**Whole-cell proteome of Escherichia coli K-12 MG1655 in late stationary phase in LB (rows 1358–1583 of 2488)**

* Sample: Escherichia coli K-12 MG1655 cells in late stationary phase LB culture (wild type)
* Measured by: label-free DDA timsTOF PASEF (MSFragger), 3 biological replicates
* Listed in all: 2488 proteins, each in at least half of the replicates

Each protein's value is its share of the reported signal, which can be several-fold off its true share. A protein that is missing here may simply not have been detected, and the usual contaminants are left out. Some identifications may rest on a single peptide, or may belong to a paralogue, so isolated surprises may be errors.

frmR (Transcriptional repressor FrmR): 54 ppm; rluE (Ribosomal large subunit pseudouridine synthase E): 54 ppm; narP (Nitrate/nitrite response regulator protein NarP): 54 ppm; truB (tRNA pseudouridine synthase B): 53 ppm; sapA (Probable ABC transporter periplasmic-binding protein SapA): 53 ppm; cmoB (tRNA U34 carboxymethyltransferase): 53 ppm; hisF (Imidazole glycerol phosphate synthase subunit HisF): 53 ppm; holC (DNA polymerase III subunit chi): 53 ppm; yeiE (Uncharacterized HTH-type transcriptional regulator YeiE): 53 ppm; ydjY (Uncharacterized protein YdjY): 53 ppm; ycbJ (Uncharacterized protein YcbJ): 52 ppm.
malF (Maltose/maltodextrin transport system permease protein MalF): 52 ppm; ubiJ (Ubiquinone biosynthesis accessory factor UbiJ): 52 ppm; corC (Magnesium and cobalt efflux protein CorC): 52 ppm; yjgM (Uncharacterized N-acetyltransferase YjgM): 52 ppm; lptF (Lipopolysaccharide export system permease protein LptF): 52 ppm; malT (HTH-type transcriptional regulator MalT): 52 ppm; ynjB (Protein YnjB): 52 ppm; envZ (Sensor histidine kinase EnvZ): 51 ppm; mmuM (Homocysteine S-methyltransferase): 51 ppm; rsmJ (Ribosomal RNA small subunit methyltransferase J): 51 ppm; djlA (Co-chaperone protein DjlA): 51 ppm.
dsbC (Thiol:disulfide interchange protein DsbC): 51 ppm; hisG (ATP phosphoribosyltransferase): 51 ppm; nrdF (Ribonucleoside-diphosphate reductase 2 subunit beta): 51 ppm; ybjS (Uncharacterized protein YbjS): 51 ppm; rlmD (23S rRNA (uracil(1939)-C(5))-methyltransferase RlmD): 51 ppm; sbp (Sulfate-binding protein): 51 ppm; fliD (Flagellar hook-associated protein 2): 51 ppm; manY (PTS system mannose-specific EIIC component): 51 ppm; ravA (Regulatory ATPase RavA): 51 ppm; yeaO (Uncharacterized protein YeaO): 51 ppm; ycjY (Uncharacterized protein YcjY): 51 ppm.
kch (Voltage-gated potassium channel Kch): 50 ppm; ptrA (Protease 3): 50 ppm; zipA (Cell division protein ZipA): 50 ppm; hisC (Histidinol-phosphate aminotransferase): 50 ppm; dacB (D-alanyl-D-alanine carboxypeptidase DacB): 50 ppm; tehB (Tellurite methyltransferase): 50 ppm; modC (Molybdenum import ATP-binding protein ModC): 50 ppm; truD (tRNA pseudouridine synthase D): 50 ppm; csqR (HTH-type transcriptional repressor CsqR): 50 ppm; ycfH (Uncharacterized metal-dependent hydrolase YcfH): 50 ppm; slyX (Protein SlyX): 50 ppm.
ampC (Beta-lactamase): 50 ppm; mrcA (Penicillin-binding protein 1A): 49 ppm; cfa (Cyclopropane-fatty-acyl-phospholipid synthase): 49 ppm; gss (Bifunctional glutathionylspermidine synthetase/amidase): 49 ppm; comR (HTH-type transcriptional repressor ComR): 49 ppm; dgcQ (Probable diguanylate cyclase DgcQ): 49 ppm; rbn (Ribonuclease BN): 49 ppm; lsrR (Transcriptional regulator LsrR): 49 ppm; pldA (Phospholipase A1): 49 ppm; ycdX (Probable phosphatase YcdX): 49 ppm; ydiU (Protein nucleotidyltransferase YdiU): 48 ppm.
sad (Succinate semialdehyde dehydrogenase [NAD(P)+] Sad): 48 ppm; alaC (Glutamate-pyruvate aminotransferase AlaC): 48 ppm; ddpA (Probable D,D-dipeptide-binding periplasmic protein DdpA): 48 ppm; racR (DNA-binding transcriptional repressor RacR): 48 ppm; purD (Phosphoribosylamine--glycine ligase): 48 ppm; cytR (HTH-type transcriptional repressor CytR): 48 ppm; ftsX (Cell division protein FtsX): 48 ppm; yihI (Der GTPase-activating protein YihI): 48 ppm; smrA (Probable DNA endonuclease SmrA): 48 ppm; wecB (UDP-N-acetylglucosamine 2-epimerase): 48 ppm; rna (Ribonuclease I): 48 ppm.
rseP (Regulator of sigma-E protease RseP): 48 ppm; hsdS (Type I restriction enzyme EcoKI specificity subunit): 47 ppm; yidR (Uncharacterized protein YidR): 47 ppm; iscR (HTH-type transcriptional regulator IscR): 47 ppm; rdsA (Ribosomal RNA dihydrouridine synthase): 47 ppm; crfC (Clamp-binding protein CrfC): 47 ppm; ycbZ (Putative Lon protease homolog): 47 ppm; panZ (PanD regulatory factor): 47 ppm; entC (Isochorismate synthase EntC): 47 ppm; ilvY (HTH-type transcriptional regulator IlvY): 47 ppm; ybeY (Endoribonuclease YbeY): 47 ppm.
tmk (Thymidylate kinase): 47 ppm; fruA (PTS system fructose-specific EIIB'BC component): 46 ppm; trmA (tRNA/tmRNA (uracil-C(5))-methyltransferase): 46 ppm; bioA (Adenosylmethionine-8-amino-7-oxononanoate aminotransferase): 46 ppm; nadD (Probable nicotinate-nucleotide adenylyltransferase): 46 ppm; rapZ (RNase adapter protein RapZ): 46 ppm; pliG (Inhibitor of g-type lysozyme): 46 ppm; tilS (tRNA(Ile)-lysidine synthase): 46 ppm; hisA (1-(5-phosphoribosyl)-5-[(5-phosphoribosylamino)methylideneamino] imidazole-4-carboxamide isomerase): 46 ppm; mraZ (Transcriptional regulator MraZ): 46 ppm; dgt (Deoxyguanosinetriphosphate triphosphohydrolase): 46 ppm.
gadB (Glutamate decarboxylase beta): 46 ppm; ubiB (Probable protein kinase UbiB): 46 ppm; rpsQ (Small ribosomal subunit protein uS17): 46 ppm; clsA (Cardiolipin synthase A): 46 ppm; yaiL (Uncharacterized protein YaiL): 46 ppm; rssB (Regulator of RpoS): 46 ppm; matP (Macrodomain Ter protein): 46 ppm; alsB (D-allose-binding periplasmic protein): 45 ppm; yjjI (Uncharacterized protein YjjI): 45 ppm; yjaG (Uncharacterized protein YjaG): 45 ppm; glgX (Glycogen debranching enzyme): 45 ppm.
proP (Proline/betaine transporter): 45 ppm; gcvA (Glycine cleavage system transcriptional activator): 45 ppm; yqjI (Transcriptional regulator YqjI): 45 ppm; yaeP (UPF0253 protein YaeP): 45 ppm; yagE (Putative 2-dehydro-3-deoxy-D-gluconate aldolase YagE): 45 ppm; nfi (Endonuclease V): 45 ppm; flgM (Negative regulator of flagellin synthesis): 45 ppm; csdA (Cysteine desulfurase CsdA): 45 ppm; ccmE (Cytochrome c-type biogenesis protein CcmE): 45 ppm; ybaL (Putative cation/proton antiporter YbaL): 44 ppm; trmD (tRNA (guanine-N(1)-)-methyltransferase): 44 ppm.
allE ((S)-ureidoglycine aminohydrolase): 44 ppm; ypfJ (Uncharacterized protein YpfJ): 44 ppm; modF (ABC transporter ATP-binding protein ModF): 44 ppm; hemN (Oxygen-independent coproporphyrinogen III oxidase): 44 ppm; ung (Uracil-DNA glycosylase): 44 ppm; dapF (Diaminopimelate epimerase): 44 ppm; ygeR (Uncharacterized lipoprotein YgeR): 44 ppm; ribA (GTP cyclohydrolase-2): 43 ppm; sgcA (Putative phosphotransferase IIA component SgcA): 43 ppm; rfaH (Transcription antitermination protein RfaH): 43 ppm; ybdR (Uncharacterized zinc-type alcohol dehydrogenase-like protein YbdR): 43 ppm.
lpxA (Acyl-[acyl-carrier-protein]--UDP-N-acetylglucosamine O-acyltransferase): 43 ppm; ydeJ (Protein YdeJ): 43 ppm; mukF (Chromosome partition protein MukF): 43 ppm; serB (Phosphoserine phosphatase): 43 ppm; gcvH (Glycine cleavage system H protein): 43 ppm; glcC (Glc operon transcriptional activator): 43 ppm; ansA (L-asparaginase 1): 43 ppm; queD (6-carboxy-5,6,7,8-tetrahydropterin synthase): 43 ppm; rffG (dTDP-glucose 4,6-dehydratase 2): 43 ppm; glnE (Bifunctional glutamine synthetase adenylyltransferase/adenylyl-removing enzyme): 43 ppm; yjiN (Uncharacterized protein YjiN): 42 ppm.
ybdF (Uncharacterized protein YbdF): 42 ppm; fliH (Flagellar assembly protein FliH): 42 ppm; lapB (Lipopolysaccharide assembly protein B): 42 ppm; trhP (tRNA hydroxylation protein P): 42 ppm; trmL (tRNA (cytidine(34)-2'-O)-methyltransferase): 42 ppm; murQ (N-acetylmuramic acid 6-phosphate etherase): 42 ppm; yaeR (Uncharacterized protein YaeR): 42 ppm; pdxY (Pyridoxal kinase PdxY): 42 ppm; rbbA (Ribosome-associated ATPase): 41 ppm; pncC (Nicotinamide-nucleotide amidohydrolase PncC): 41 ppm; rluF (Dual-specificity RNA pseudouridine synthase RluF): 41 ppm.
focA (Formate channel FocA): 41 ppm; ybdG (Mechanosensing system component YbdG): 41 ppm; lsrA (Autoinducer 2 import ATP-binding protein LsrA): 41 ppm; pspF (Psp operon transcriptional activator): 41 ppm; evgS (Sensor protein EvgS): 41 ppm; paaX (Transcriptional repressor PaaX): 41 ppm; rdgB (dITP/XTP pyrophosphatase): 41 ppm; phoQ (Sensor protein PhoQ): 41 ppm; dnaE (DNA polymerase III subunit alpha): 41 ppm; plsX (Phosphate acyltransferase): 41 ppm; ibaG (Acid stress protein IbaG): 40 ppm.
yaiW (Uncharacterized protein YaiW): 40 ppm; dnaC (Replicative helicase loader DnaC): 40 ppm; yjaH (Uncharacterized protein YjaH): 40 ppm; era (GTPase Era): 40 ppm; mutM (Formamidopyrimidine-DNA glycosylase): 40 ppm; yafJ (Putative glutamine amidotransferase YafJ): 40 ppm; yigL (Pyridoxal phosphate phosphatase YigL): 40 ppm; yecM (Protein YecM): 40 ppm; cdaR (Carbohydrate diacid regulator): 40 ppm; bioD1 (ATP-dependent dethiobiotin synthetase BioD 1): 40 ppm; uvrY (Response regulator UvrY): 40 ppm.
tabA (Toxin-antitoxin biofilm protein TabA): 40 ppm; ycjF (UPF0283 membrane protein YcjF): 39 ppm; deoR (Deoxyribose operon repressor): 39 ppm; moaC (Cyclic pyranopterin monophosphate synthase): 39 ppm; mltB (Membrane-bound lytic murein transglycosylase B): 39 ppm; yhbW (Luciferase-like monooxygenase): 39 ppm; zur (Zinc uptake regulation protein): 39 ppm; purT (Formate-dependent phosphoribosylglycinamide formyltransferase): 39 ppm; speD (S-adenosylmethionine decarboxylase proenzyme): 39 ppm; uxaA (Altronate dehydratase): 39 ppm; rffH (Glucose-1-phosphate thymidylyltransferase 2): 39 ppm.
uacR (Putative uric acid sigma-54-dependent transcriptional regulator UacR): 39 ppm; rlmG (Ribosomal RNA large subunit methyltransferase G): 38 ppm; cnu (OriC-binding nucleoid-associated protein): 38 ppm; yidQ (Uncharacterized protein YidQ): 38 ppm; macA (Macrolide export protein MacA): 38 ppm; argH (Argininosuccinate lyase): 38 ppm; waaQ (Lipopolysaccharide heptosyltransferase 3): 38 ppm; waaC (Lipopolysaccharide heptosyltransferase 1): 38 ppm; rcsB (Transcriptional regulatory protein RcsB): 38 ppm; dxr (1-deoxy-D-xylulose 5-phosphate reductoisomerase): 38 ppm; ispE (4-diphosphocytidyl-2-C-methyl-D-erythritol kinase): 38 ppm.
pdhR (Pyruvate dehydrogenase complex repressor): 38 ppm; phoB (Phosphate regulon transcriptional regulatory protein PhoB): 38 ppm; ycgB (Uncharacterized protein YcgB): 38 ppm; epmA (Elongation factor P--(R)-beta-lysine ligase): 38 ppm; csrD (RNase E specificity factor CsrD): 37 ppm; yphC (Uncharacterized zinc-type alcohol dehydrogenase-like protein YphC): 37 ppm; prc (Tail-specific protease): 37 ppm; fadR (Fatty acid metabolism regulator protein): 37 ppm; hipB (Antitoxin HipB): 37 ppm; kdpE (KDP operon transcriptional regulatory protein KdpE): 37 ppm; hemD (Uroporphyrinogen-III synthase): 37 ppm.
feaB (Phenylacetaldehyde dehydrogenase): 36 ppm; rspA (D-galactonate dehydratase family member RspA): 36 ppm; coaBC (Coenzyme A biosynthesis bifunctional protein CoaBC): 36 ppm; zapE (Cell division protein ZapE): 36 ppm; thiB (Thiamine-binding periplasmic protein): 36 ppm; glgS (Surface composition regulator): 36 ppm; yegS (Probable lipid kinase YegS): 36 ppm; relE (mRNA interferase toxin RelE): 36 ppm; hda (DnaA regulatory inactivator Hda): 36 ppm; cysZ (Sulfate transporter CysZ): 36 ppm; tolQ (Tol-Pal system protein TolQ): 36 ppm.
fhuF (Ferric siderophore reductase): 36 ppm; hexR (HTH-type transcriptional regulator HexR): 36 ppm; xylB (Xylulose kinase): 36 ppm; oppC (Oligopeptide transport system permease protein OppC): 35 ppm; rpmF (Large ribosomal subunit protein bL32): 35 ppm; psiF (Phosphate starvation-inducible protein PsiF): 35 ppm; flgB (Flagellar basal body rod protein FlgB): 35 ppm; pdeK (Probable cyclic di-GMP phosphodiesterase PdeK): 35 ppm; yniB (Uncharacterized protein YniB): 35 ppm; glnL (Sensory histidine kinase/phosphatase NtrB): 35 ppm; ybiV (Sugar phosphatase YbiV): 35 ppm.
ttcA (tRNA-cytidine(32) 2-sulfurtransferase): 35 ppm; ybhL (Inner membrane protein YbhL): 35 ppm; ubiC (Chorismate pyruvate-lyase): 35 ppm; ybfF (Esterase YbfF): 35 ppm; letB (Lipophilic envelope-spanning tunnel protein B): 35 ppm; rpiR (HTH-type transcriptional regulator RpiR): 34 ppm.